**RHTO_04067 Eukaryotic polypeptide chain release factor 3 in Rhodotorula toruloides [M7WPK3]**

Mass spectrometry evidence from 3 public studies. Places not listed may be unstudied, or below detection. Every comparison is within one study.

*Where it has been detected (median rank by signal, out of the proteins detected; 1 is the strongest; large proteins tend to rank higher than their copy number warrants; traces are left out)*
cultured cells; rank 460 of 2800 (3 studies, 440 to 500)

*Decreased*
Rhodotorula toruloides cells grown on xylose in batch bioreactors | 120 h stationary phase vs 48 h exponential phase | 1.8× (n=3)
Rhodotorula toruloides cells grown on xylose in batch bioreactors | 168 h late stationary phase vs 48 h exponential phase | 1.7× (n=3)